# Gallus gallus XP_418775.3 (60S ribosomal protein L14)

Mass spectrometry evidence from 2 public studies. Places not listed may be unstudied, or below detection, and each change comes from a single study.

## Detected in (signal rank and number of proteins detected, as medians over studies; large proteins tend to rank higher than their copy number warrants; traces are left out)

egg tooth	no. 130 of 1400 (1 study)
upper beak epithelium	no. 140 of 1500 (1 study)
DF-1 cells (Gallus gallus with Infectious bursal disease virus)	no. 610 of 2900 (1 study)
DF-1 cells	no. 660 of 2800 (1 study)